## AOC1 (Amine oxidase) in Macaca mulatta [F6TU01]

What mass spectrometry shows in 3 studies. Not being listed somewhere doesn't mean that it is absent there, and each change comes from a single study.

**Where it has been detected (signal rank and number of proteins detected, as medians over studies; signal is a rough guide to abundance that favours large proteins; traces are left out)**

- lung — rank 150 of 6200 (1 study)
- seminal plasma — rank 140 of 1600 (1 study)

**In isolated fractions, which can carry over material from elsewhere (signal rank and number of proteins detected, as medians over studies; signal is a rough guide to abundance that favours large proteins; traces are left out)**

- amniotic fluid, depleted of abundant proteins — rank 75 of 1300 (1 study)

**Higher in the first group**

- albumin-depleted amniotic fluid from pregnant rhesus macaques | gestation day 135 vs day 85 | 1.6× (n=7)